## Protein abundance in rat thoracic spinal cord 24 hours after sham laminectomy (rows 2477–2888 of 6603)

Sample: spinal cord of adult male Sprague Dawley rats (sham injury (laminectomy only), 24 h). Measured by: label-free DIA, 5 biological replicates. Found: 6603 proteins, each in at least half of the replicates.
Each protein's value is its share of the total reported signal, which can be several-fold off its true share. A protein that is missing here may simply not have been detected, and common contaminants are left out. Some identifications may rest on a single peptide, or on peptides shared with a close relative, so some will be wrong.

symbol,name,abundance (ppm),found_in
Sec24c,"SEC24 homolog C, COPII coat complex component",42,5/5
Lztfl1,Leucine zipper transcription factor-like protein 1,42,5/5
Preb,Guanine nucleotide-exchange factor SEC12,42,5/5
Commd3,COMM domain-containing protein 3,42,5/5
6430548M08Rikl,RIKEN cDNA 6430548M08 gene like,42,5/5
Rims2,Regulating synaptic membrane exocytosis protein 2,42,5/5
Vps33a,Vacuolar protein sorting-associated protein 33A,42,5/5
Ahsg,Alpha-2-HS-glycoprotein,42,5/5
Pnpo,Pyridoxine-5'-phosphate oxidase,42,5/5
Slc25a13,"Electrogenic aspartate/glutamate antiporter SLC25A13, mitochondrial",42,5/5
Dclk1,Serine/threonine-protein kinase DCLK1,42,5/5
ENSRNOG00000063280,Small ribosomal subunit protein uS5 C-terminal domain-containing protein,42,5/5
Agpat1,1-acyl-sn-glycerol-3-phosphate acyltransferase,42,5/5
Atp4a,Potassium-transporting ATPase alpha chain 1,42,5/5
Mcee,"Methylmalonyl-CoA epimerase, mitochondrial",42,5/5
Sub1,Activated RNA polymerase II transcriptional coactivator p15,42,5/5
Pip4k2c,Phosphatidylinositol 5-phosphate 4-kinase type-2 gamma,42,5/5
Acadm,"Medium-chain specific acyl-CoA dehydrogenase, mitochondrial",42,5/5
Timm21,Mitochondrial import inner membrane translocase subunit Tim21,42,5/5
Pafah1b3,Platelet-activating factor acetylhydrolase IB subunit alpha1,42,5/5
Romo1,Reactive oxygen species modulator 1,42,5/5
Sptbn4,Spectrin beta chain,42,5/5
Lamp2,Lysosome-associated membrane glycoprotein 2,42,5/5
Sema4d,Semaphorin-4D,42,5/5
Nup98,Nuclear pore complex protein Nup98-Nup96,42,5/5
Dhrs7b,Dehydrogenase/reductase SDR family member 7B,42,5/5
Lypla1,Acyl-protein thioesterase 1,42,5/5
Ociad1,OCIA domain-containing protein 1,42,5/5
Eea1,Early endosome antigen 1,42,5/5
Tspan8,Tetraspanin,42,5/5
Elp3,Elongator complex protein 3,42,5/5
Trim32,E3 ubiquitin-protein ligase TRIM32,42,5/5
Agt,Angiotensinogen,42,5/5
Rps15,Small ribosomal subunit protein uS19,42,5/5
Gclc,Glutamate--cysteine ligase catalytic subunit,42,5/5
Emc3,ER membrane protein complex subunit 3,42,5/5
Aimp2,Aminoacyl tRNA synthase complex-interacting multifunctional protein 2,42,5/5
Synj2bp,Synaptojanin-2-binding protein,41,5/5
Ufc1,Ubiquitin-fold modifier-conjugating enzyme 1,41,5/5
Usp22,Ubiquitin carboxyl-terminal hydrolase,41,3/5
Fbxo41,F-box only protein 41,41,5/5
Gad2,Glutamate decarboxylase 2,41,5/5
Dennd5b,DENN domain containing 5B,41,5/5
Sf3b3,Splicing factor 3B subunit 3,41,5/5
Nek3,NIMA-related kinase 3,41,5/5
Nckap1l,NCK associated protein 1 like,41,5/5
Lgi2,"Leucine-rich repeat LGI family, member 2",41,5/5
Tom1,Target of myb1 membrane trafficking protein,41,5/5
Hid1,HID1 domain containing,41,5/5
Lyst,Lysosomal-trafficking regulator,41,5/5
Emc7,Endoplasmic reticulum membrane protein complex subunit 7,41,5/5
Nhlrc2,NHL repeat-containing protein 2,41,5/5
Pyroxd2,Pyridine nucleotide-disulfide oxidoreductase domain-containing protein 2,41,5/5
Tlcd3b,TLC domain containing 3B,41,5/5
Rmdn3,Regulator of microtubule dynamics protein 3,41,5/5
Slc5a3,Sodium/myo-inositol cotransporter,41,5/5
Ntm,Neurotrimin,41,5/5
Rpl10,Large ribosomal subunit protein uL16,41,5/5
Cbl,E3 ubiquitin-protein ligase CBL,41,5/5
Ntpcr,"Nucleoside-triphosphatase, cancer-related",41,5/5
Necab2,N-terminal EF-hand calcium-binding protein 2,41,5/5
Ptpn23,Tyrosine-protein phosphatase non-receptor type 23,41,5/5
Ppp1r12a,Protein phosphatase 1 regulatory subunit 12A,41,5/5
Atp5f1d,"ATP synthase F(1) complex subunit delta, mitochondrial",41,5/5
Atg9a,Autophagy-related protein 9A,41,5/5
Nrcam,Neuronal cell adhesion molecule,41,5/5
Ppp2r5c,Serine/threonine-protein phosphatase 2A 56 kDa regulatory subunit,41,5/5
Marcks,Myristoylated alanine-rich C-kinase substrate,41,5/5
Rufy1,RUN and FYVE domain-containing protein 1,41,5/5
Arrb1,Beta-arrestin-1,41,5/5
Atp5if1,"ATPase inhibitor, mitochondrial",41,5/5
Mblac2,Acyl-coenzyme A thioesterase MBLAC2,40,5/5
Atl3,Atlastin-3,40,5/5
Clic1,Chloride intracellular channel protein 1,40,5/5
Entpd2,Ectonucleoside triphosphate diphosphohydrolase 2,40,5/5
Sfpq,Splicing factor proline and glutamine rich,40,5/5
Plbd2,Putative phospholipase B-like 2,40,5/5
Vkorc1l1,Vitamin K epoxide reductase complex subunit 1-like protein 1,40,5/5
Fam120a,Family with sequence similarity 120 member A,40,5/5
C1h19orf12,Similar to human chromosome 19 open reading frame 12,40,5/5
Klk6,Kallikrein related-peptidase 6,40,5/5
Hdac6,Protein deacetylase HDAC6,40,5/5
Slc4a2,Anion exchange protein 2,40,5/5
S100a6,Protein S100-A6,40,5/5
Ublcp1,Ubiquitin-like domain-containing CTD phosphatase 1,40,5/5
Arfip1,Arfaptin-1,40,5/5
Coq9,"Ubiquinone biosynthesis protein COQ9, mitochondrial",40,5/5
Rab3gap1,Rab3 GTPase-activating protein catalytic subunit,40,5/5
Ilf2,Interleukin enhancer-binding factor 2,40,5/5
Flii,Protein flightless-1 homolog,40,5/5
Rsl1d1,Ribosomal L1 domain-containing protein 1,40,5/5
Fdxr,"NADPH:adrenodoxin oxidoreductase, mitochondrial",40,5/5
Copz1,Coatomer subunit zeta,40,5/5
Rnf2,E3 ubiquitin-protein ligase RING2,40,5/5
Sh3bgrl1,SH3 domain-binding glutamic acid-rich-like protein 1,40,5/5
Ccny,Cyclin Y,40,5/5
Gna11,Guanine nucleotide-binding protein subunit alpha-11,40,5/5
Commd7,COMM domain containing 7,40,5/5
Papss1,Bifunctional 3'-phosphoadenosine 5'-phosphosulfate synthase 1,40,5/5
Zzef1,Zinc finger ZZ-type and EF-hand domain containing 1,40,5/5
Tmsb10,Thymosin beta-10,40,3/5
Was,Actin nucleation-promoting factor WAS,39,4/5
Katnb1,Katanin p80 WD40 repeat-containing subunit B1,39,5/5
Ptrh2,"Peptidyl-tRNA hydrolase 2, mitochondrial",39,5/5
Mrpl38,Large ribosomal subunit protein mL38,39,5/5
Cpne3,Copine-3,39,5/5
Xpnpep3,Xaa-Pro aminopeptidase 3,39,5/5
Shisa4,Proline rich membrane protein,39,5/5
Arcn1,Coatomer subunit delta,39,5/5
Snx18,Sorting nexin,39,5/5
Dguok,Deoxyguanosine kinase,39,5/5
Chkb,Choline/ethanolamine kinase,39,5/5
Olfm1,Noelin,39,5/5
Rcn1,Reticulocalbin-1,39,5/5
Tfam,"Transcription factor A, mitochondrial",39,5/5
Eif3f,Eukaryotic translation initiation factor 3 subunit F,39,5/5
Ipo4,Importin 4,39,5/5
Hnrnpll,Heterogeneous nuclear ribonucleoprotein L-like,39,5/5
Tbck,TBC domain-containing protein kinase-like protein,39,5/5
Cmip,C-Maf-inducing protein,39,5/5
Pitrm1,"Presequence protease, mitochondrial",39,5/5
Bcat2,"Branched-chain-amino-acid aminotransferase, mitochondrial",39,5/5
Aldh1a7,"Aldehyde dehydrogenase, cytosolic 1",39,5/5
Tars2,"Threonine--tRNA ligase, mitochondrial",39,5/5
Timm8a,Mitochondrial import inner membrane translocase subunit Tim8 A,39,5/5
Pacsin3,Protein kinase C and casein kinase substrate in neurons 3,39,5/5
Limk1,LIM domain kinase 1,39,5/5
Sec24b,"SEC24 homolog B, COPII coat complex component",39,5/5
Bckdha,"2-oxoisovalerate dehydrogenase subunit alpha, mitochondrial",39,5/5
Jakmip3,Janus kinase and microtubule interacting protein 3,39,5/5
Lpcat4,Lysophosphatidylcholine acyltransferase 4,39,5/5
Clu,Clusterin,39,5/5
Apool,MICOS complex subunit,39,5/5
Pdk1,"[Pyruvate dehydrogenase (acetyl-transferring)] kinase isozyme 1, mitochondrial",39,5/5
Slc9a1,Sodium/hydrogen exchanger 1,39,5/5
Rbp1,Retinol-binding protein 1,39,5/5
Mtmr7,Myotubularin related protein 7,39,5/5
Hacl1,2-hydroxyacyl-CoA lyase 1,39,5/5
Trpv2,Transient receptor potential cation channel subfamily V member 2,39,5/5
Gpc1,Glypican-1,39,5/5
Dab2ip,Disabled homolog 2-interacting protein,39,4/5
Ppm1f,Protein phosphatase 1F,39,5/5
Capn1,Calpain-1 catalytic subunit,39,5/5
Vamp7,Vesicle-associated membrane protein 7,39,5/5
Tbc1d10a,"TBC1 domain family, member 10a",39,5/5
Lpp,Lipoma-preferred partner homolog,39,5/5
Gria4,Glutamate receptor 4,38,5/5
Mat2b,Methionine adenosyltransferase 2 subunit beta,38,5/5
Isyna1,Inositol-3-phosphate synthase 1,38,5/5
Plod1,"Procollagen-lysine,2-oxoglutarate 5-dioxygenase 1",38,5/5
Atox1,Copper transport protein ATOX1,38,5/5
Dstyk,Dual serine/threonine and tyrosine protein kinase,38,5/5
Prmt1,Protein arginine N-methyltransferase 1,38,5/5
Adissp,Adipose-secreted signaling protein,38,5/5
Abhd11,sn-1-specific diacylglycerol lipase ABHD11,38,5/5
Mpdz,Multiple PDZ domain protein,38,5/5
Stx1a,Syntaxin-1A,38,5/5
Mrpl43,Large ribosomal subunit protein mL43,38,5/5
Rnf7,RING-box protein 2,38,5/5
Ptprs,Receptor-type tyrosine-protein phosphatase S,38,5/5
Rfk-ps3,Riboflavin kinase,38,5/5
Galm,Galactose mutarotase,38,5/5
Myg1,MYG1 exonuclease,38,5/5
Btf3l6,Transcription factor BTF3,38,5/5
Gan,Gigaxonin,38,5/5
Sec61a1,Protein transport protein Sec61 subunit alpha isoform 1,38,5/5
Inf2,Inverted formin-2,38,5/5
Mrps18a,Large ribosomal subunit protein mL66,38,5/5
Pcdhb20,Protocadherin beta 20,38,5/5
Ap1s2,AP complex subunit sigma,38,5/5
Kndc1,Kinase non-catalytic C-lobe domain-containing protein 1,38,5/5
Naa35,"N-alpha-acetyltransferase 35, NatC auxiliary subunit",38,5/5
Rftn2,Raftlin family member 2,38,5/5
Paox,Polyamine oxidase,38,5/5
Cnpy2,Canopy FGF signaling regulator 2,38,5/5
Fahd1,"Oxaloacetate tautomerase FAHD1, mitochondrial",38,5/5
Csk,Tyrosine-protein kinase CSK,38,5/5
Atp13a1,Endoplasmic reticulum transmembrane helix translocase,38,5/5
Ufd1,Ubiquitin recognition factor in ER-associated degradation protein 1,38,5/5
Gls2,"Glutaminase liver isoform, mitochondrial",38,5/5
Syt11,Synaptotagmin-11,38,5/5
M6pr,Cation-dependent mannose-6-phosphate receptor,38,5/5
Eif4h,Eukaryotic translation initiation factor 4H,38,5/5
Actr3b,Actin related protein 3B,38,5/5
Akt1,RAC-alpha serine/threonine-protein kinase,38,5/5
Exd2,Exonuclease 3'-5' domain-containing protein 2,38,5/5
Nmt2,Glycylpeptide N-tetradecanoyltransferase,38,5/5
Cntfr,Ciliary neurotrophic factor receptor subunit alpha,38,5/5
Akap12,A-kinase anchor protein 12,38,5/5
H1-5,Histone H1.5,38,5/5
Nicn1,"Nicolin 1, tubulin polyglutamylase complex subunit",38,5/5
Nkiras1,NFKB inhibitor interacting Ras-like 1,38,5/5
Ctsa,Carboxypeptidase,38,5/5
Arhgef7,Rho guanine nucleotide exchange factor 7,37,5/5
Diras1,DIRAS family GTPase 1,37,5/5
Sorl1,Sortilin-related receptor,37,5/5
Itpk1,Inositol-tetrakisphosphate 1-kinase,37,5/5
Taok2,Serine/threonine-protein kinase TAO2,37,5/5
Fbln5,Fibulin-5,37,5/5
Tmem11,"Transmembrane protein 11, mitochondrial",37,5/5
Nup133,Nuclear pore complex protein Nup133,37,5/5
Map4k4,non-specific serine/threonine protein kinase,37,5/5
Rab8a,Ras-related protein Rab-8A,37,5/5
Cntnap4,Contactin associated protein family member 4,37,5/5
Erlec1,Endoplasmic reticulum lectin,37,5/5
Cd48,CD48 antigen,37,5/5
Rpl17,Large ribosomal subunit protein uL22,37,5/5
Calu,Calumenin,37,5/5
Man2a1,Alpha-mannosidase 2,37,5/5
Pmpcb,Mitochondrial-processing peptidase subunit beta,37,5/5
Arsb,Arylsulfatase B,37,5/5
Npl,N-acetylneuraminate lyase,37,5/5
Rimoc1,RAB7A interacting MON1-CCZ1 complex subunit 1,37,5/5
Sppl2b,Signal peptide peptidase-like 2B,37,5/5
Eif2s2,Eukaryotic translation initiation factor 2 subunit 2,37,5/5
Itga7,Integrin alpha-7,37,5/5
Impdh2,Inosine-5'-monophosphate dehydrogenase 2,37,5/5
Lcmt1,Leucine carboxyl methyltransferase 1,37,5/5
Enpp4,Bis(5'-adenosyl)-triphosphatase ENPP4,37,5/5
Pip4p1,"Type 1 phosphatidylinositol 4,5-bisphosphate 4-phosphatase",37,5/5
Pcp4,Calmodulin regulator protein PCP4,37,5/5
Dennd4b,DENN domain containing 4B,37,5/5
Bola3,BolA-like protein 3,37,5/5
Crtac1,Cartilage acidic protein 1,37,5/5
F1LZX5,HECT domain E3 ubiquitin protein ligase 4,37,5/5
Rcan2,Calcipressin-2,37,5/5
Mrps30,Mitochondrial ribosomal protein S30,37,5/5
Scd1,Acyl-CoA desaturase 1,37,5/5
Tmem109,Voltage-gated monoatomic cation channel TMEM109,37,5/5
Ddhd2,DDHD domain containing 2,37,5/5
Inpp5a,Inositol polyphosphate-5-phosphatase A,37,5/5
Parp14,Poly [ADP-ribose] polymerase,37,5/5
Hexb,Beta-hexosaminidase subunit beta,37,5/5
Nrxn1,Neurexin-1,37,5/5
Grm5,Metabotropic glutamate receptor 5,37,5/5
Dock3,Dedicator of cyto-kinesis 3,36,5/5
Tfrc,Transferrin receptor protein 1,36,5/5
Mt-nd1,NADH-ubiquinone oxidoreductase chain 1,36,5/5
Gprc5b,"G protein-coupled receptor, class C, group 5, member B",36,5/5
Neu3,Sialidase-3,36,5/5
Ptprn2,Receptor-type tyrosine-protein phosphatase N2,36,5/5
Copg2,Coatomer subunit gamma-2,36,5/5
Renbp,N-acylglucosamine 2-epimerase,36,5/5
Plekhf1,Pleckstrin homology domain-containing family F member 1,36,5/5
Hs1bp3,HCLS1-binding protein 3,36,5/5
Pex14,Peroxisomal membrane protein PEX14,36,5/5
Adcy5,Adenylate cyclase type 5,36,5/5
Cope,Coatomer subunit epsilon,36,5/5
Herc1,HECT-type E3 ubiquitin transferase,36,5/5
Btbd17,BTB/POZ domain-containing protein 17,36,5/5
Hmgb3,High mobility group protein B3,36,5/5
Cdc42bpa,Serine/threonine-protein kinase MRCK alpha,36,5/5
Gaa,Lysosomal alpha-glucosidase,36,5/5
Ggt7,Glutathione hydrolase 7,36,5/5
Map6d1,MAP6 domain containing 1,36,5/5
Kank2,KN motif and ankyrin repeat domain-containing protein 2,36,5/5
Cbx1,Chromobox 1,36,5/5
Hmgcs2,"Hydroxymethylglutaryl-CoA synthase, mitochondrial",36,5/5
Mark3,MAP/microtubule affinity-regulating kinase 3,36,5/5
Sh3gl3,Endophilin-A3,36,5/5
Cntf,Ciliary neurotrophic factor,36,5/5
Ptprn,Receptor-type tyrosine-protein phosphatase-like N,36,5/5
Gga3,ADP-ribosylation factor-binding protein GGA3,36,5/5
Csnk1g3,Casein kinase I isoform gamma-3,36,5/5
Oga,Protein O-GlcNAcase,36,5/5
Trappc5,Trafficking protein particle complex subunit 5,36,5/5
Pofut1,GDP-fucose protein O-fucosyltransferase 1,36,5/5
Sigmar1,Sigma non-opioid intracellular receptor 1,36,5/5
Gucy1b1,Guanylate cyclase soluble subunit beta-1,36,5/5
Tns3,Tensin 3,36,5/5
Farsa,Phenylalanine--tRNA ligase alpha subunit,36,5/5
Lipe,Hormone-sensitive lipase,36,5/5
Rcbtb1,RCC1 and BTB domain-containing protein 1,36,5/5
Ndufaf7,"Protein arginine methyltransferase NDUFAF7, mitochondrial",36,5/5
Ier3ip1,Immediate early response 3-interacting protein 1,36,5/5
Tsfm,"Elongation factor Ts, mitochondrial",36,5/5
Rcc2,Protein RCC2,36,5/5
Thnsl2,Threonine synthase-like 2,36,5/5
Sanbr,SANT and BTB domain regulator of class switch recombination,36,5/5
Tmed4,Transmembrane p24 trafficking protein 4,36,5/5
Snrpa1,Small nuclear ribonucleoprotein polypeptide A',36,5/5
Vps28,Vacuolar protein sorting-associated protein 28 homolog,36,5/5
Nt5c2,Cytosolic purine 5'-nucleotidase,36,5/5
Alpl,"Alkaline phosphatase, tissue-nonspecific isozyme",36,5/5
Acan,Aggrecan core protein,36,5/5
Ciapin1,Anamorsin,36,5/5
Ppfia2,PTPRF interacting protein alpha 2,36,5/5
Scarb2,Lysosome membrane protein 2,36,5/5
Mib1,E3 ubiquitin-protein ligase MIB1,36,5/5
Oxsr1,Serine/threonine-protein kinase OSR1,36,5/5
Srprb,Signal recognition particle receptor subunit beta,35,5/5
Pitpnm1,Membrane-associated phosphatidylinositol transfer protein 1,35,5/5
Arhgap1,Rho GTPase activating protein 1,35,5/5
Usp31,ubiquitinyl hydrolase 1,35,5/5
Hspb6,Heat shock protein beta-6,35,5/5
Tacc1,"Transforming, acidic coiled-coil containing protein 1",35,5/5
Calcrl,Calcitonin gene-related peptide type 1 receptor,35,5/5
Metap1,Methionine aminopeptidase,35,5/5
Yes1,Tyrosine-protein kinase Yes,35,5/5
P08932,T-kininogen 2,35,5/5
Rbbp7,Histone-binding protein RBBP7,35,5/5
Wdr44,WD repeat-containing protein 44,35,5/5
Aspg,60 kDa lysophospholipase,35,5/5
Elavl4,ELAV-like protein 4,35,5/5
Ak2,"Adenylate kinase 2, mitochondrial",35,5/5
Osbpl6,Oxysterol-binding protein,35,5/5
Lhpp,Phospholysine phosphohistidine inorganic pyrophosphate phosphatase,35,5/5
Gca,Grancalcin,35,5/5
Eif3j,Eukaryotic translation initiation factor 3 subunit J,35,5/5
Amer2,APC membrane recruitment protein 2,35,5/5
Acsl4,Long-chain-fatty-acid--CoA ligase 4,35,5/5
Rpl8,Large ribosomal subunit protein uL2,35,5/5
Arfgef3,ARFGEF family member 3,35,5/5
Bag6,Large proline-rich protein BAG6,35,5/5
Atl2,Atlastin GTPase 2,35,5/5
Mta3,Metastasis-associated protein MTA3,35,4/5
Ppp1r9b,Neurabin-2,35,5/5
Ube2q1,E2 ubiquitin-conjugating enzyme,35,5/5
Rapgef1,CRK SH3-binding GNRP,35,5/5
Pecr,Peroxisomal trans-2-enoyl-CoA reductase,35,5/5
Mpi,Mannose-6-phosphate isomerase,35,5/5
Ptpmt1,Phosphatidylglycerophosphatase and protein-tyrosine phosphatase 1,35,5/5
Jak1,Tyrosine-protein kinase,35,5/5
Mydgf,Myeloid-derived growth factor,35,5/5
Map1s,Microtubule-associated protein 1S,35,5/5
Stat5b,Signal transducer and activator of transcription 5B,35,5/5
Elavl2,ELAV-like protein 2,35,5/5
Braf,non-specific serine/threonine protein kinase,35,5/5
Sorcs2,VPS10 domain-containing receptor SorCS2,35,5/5
B2m,Beta-2-microglobulin,35,5/5
Vmp1,Vacuole membrane protein 1,35,5/5
Myo1c,Unconventional myosin-Ic,35,5/5
Gabarapl1,Gamma-aminobutyric acid receptor-associated protein-like 1,35,5/5
Prtfdc1,Phosphoribosyl transferase domain containing 1,35,5/5
Trappc2l,Trafficking protein particle complex subunit 2-like protein,35,5/5
Camsap2,Calmodulin-regulated spectrin-associated protein 2,35,5/5
Sptlc2,Serine palmitoyltransferase 2,35,5/5
Cyb5r2,NADH-cytochrome b5 reductase 2,35,5/5
Cux1,Homeobox protein cut-like 1,35,4/5
Eif1,"Eukaryotic translation initiation factor 1, pseudogene 8",34,5/5
Rragc,Ras-related GTP-binding protein,34,5/5
Ncstn,Nicastrin,34,5/5
Ssb,Lupus La protein homolog,34,5/5
Ide,Insulin-degrading enzyme,34,5/5
Cntn4,Contactin-4,34,5/5
Kctd10,BTB/POZ domain-containing adapter for CUL3-mediated RhoA degradation protein 3,34,5/5
Sec23ip,SEC23-interacting protein,34,5/5
Spart,Spartin,34,5/5
C1qb,Complement C1q subcomponent subunit B,34,5/5
Eif3h,Eukaryotic translation initiation factor 3 subunit H,34,5/5
Lims1,LIM and senescent cell antigen-like-containing domain protein,34,5/5
Gripap1,GRIP1-associated protein 1,34,5/5
Adcy2,Adenylate cyclase type 2,34,5/5
G3bp2,Ras GTPase-activating protein-binding protein 2,34,5/5
Ctnnd2,Catenin delta-2,34,5/5
Stt3b,Dolichyl-diphosphooligosaccharide--protein glycosyltransferase subunit STT3B,34,5/5
Mms19,MMS19 nucleotide excision repair protein,34,5/5
Plekhd1,Pleckstrin homology domain-containing family D member 1,34,5/5
Tsc22d4,TSC22 domain family protein 4,34,5/5
Gmps,GMP synthase [glutamine-hydrolyzing],34,5/5
Eps15,Epidermal growth factor receptor substrate 15,34,5/5
Chmp3,Charged multivesicular body protein 3,34,5/5
Exoc1,Exocyst complex component 1,34,5/5
Chmp2a,Charged multivesicular body protein 2A,34,5/5
Nln,"Neurolysin, mitochondrial",34,5/5
Tnpo3,Transportin-3,34,5/5
Serbp1,SERPINE1 mRNA-binding protein 1,34,5/5
Prkar1b,cAMP-dependent protein kinase type I-beta regulatory subunit,34,5/5
Rab30,Ras-related protein Rab-30,34,5/5
Tm7sf2,Delta(14)-sterol reductase TM7SF2,34,5/5
Slc38a3,Sodium-coupled neutral amino acid transporter 3,34,5/5
Klhl22,Kelch-like protein 22,34,5/5
Atg7,Ubiquitin-like modifier-activating enzyme ATG7,34,5/5
Gabra1,Gamma-aminobutyric acid receptor subunit alpha-1,34,5/5
Lnpk,Endoplasmic reticulum junction formation protein lunapark,34,5/5
Sptlc1,Serine palmitoyltransferase 1,34,5/5
Tbcc,Tubulin-specific chaperone C,34,5/5
Exoc6b,Exocyst complex component,34,5/5
Rims1,Regulating synaptic membrane exocytosis protein 1,34,5/5
Col18a1,Collagen alpha-1(XVIII) chain,34,5/5
Eif5b,Eukaryotic translation initiation factor 5B,34,5/5
Pptc7,Protein phosphatase,34,5/5
As3mt,Arsenite methyltransferase,34,5/5
Hnrnpa0,Heterogeneous nuclear ribonucleoprotein A0,33,5/5
Ptpn4,Tyrosine-protein phosphatase non-receptor type,33,5/5
Armc10,Armadillo repeat-containing protein 10,33,5/5
Ccdc92,Coiled-coil domain containing 92,33,5/5
Gabrb1,Gamma-aminobutyric acid receptor subunit beta-1,33,5/5
Rap2c,Ras-related protein Rap-2,33,5/5
Nherf1,Na(+)/H(+) exchange regulatory cofactor NHE-RF1,33,5/5
Ccdc47,PAT complex subunit CCDC47,33,5/5
Tmed5,Transmembrane emp24 domain-containing protein 5,33,5/5
Apip,Methylthioribulose-1-phosphate dehydratase,33,5/5
Nt5e,5'-nucleotidase,33,5/5
Slc9a7,Sodium/hydrogen exchanger,33,5/5
Nae1,NEDD8-activating enzyme E1 regulatory subunit,33,5/5
Tspan2,Tetraspanin-2,33,5/5
Uckl1,Uridine-cytidine kinase,33,5/5
Lrrc57,Leucine-rich repeat-containing protein 57,33,5/5
Snf8,Vacuolar-sorting protein SNF8,33,5/5
Focad,Focadhesin,33,5/5
Wdr45,WD repeat domain phosphoinositide-interacting protein 4,33,5/5
Metap2,Methionine aminopeptidase 2,33,5/5
Arhgef18,Rho/Rac guanine nucleotide exchange factor 18,33,5/5
Bcas3,BCAS3 microtubule associated cell migration factor,33,5/5
Dnajb14,DnaJ homolog subfamily B member 14,33,5/5
Vps33b,Vacuolar protein sorting-associated protein 33B,33,5/5
Fry,FRY microtubule binding protein,33,5/5
Lman1,Protein ERGIC-53,33,5/5
Igsf3,Immunoglobulin superfamily member 3,33,5/5
Arhgef1,Rho guanine nucleotide exchange factor 1,33,5/5
Lmtk3,non-specific serine/threonine protein kinase,33,5/5